AMACR – Uncharacterized protein in Cavia porcellus

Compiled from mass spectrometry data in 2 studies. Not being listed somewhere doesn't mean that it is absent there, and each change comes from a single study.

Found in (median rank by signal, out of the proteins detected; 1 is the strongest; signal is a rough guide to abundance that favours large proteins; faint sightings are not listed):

- retina; #1700 of 6600 (1 study)
- choroid; #2000 of 6700 (1 study)
- sclera; #2200 of 6100 (1 study)

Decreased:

- aortic constriction plus isoproterenol heart failure vs sham control — left ventricle free wall of guinea pig hearts — 1.4× (n=4)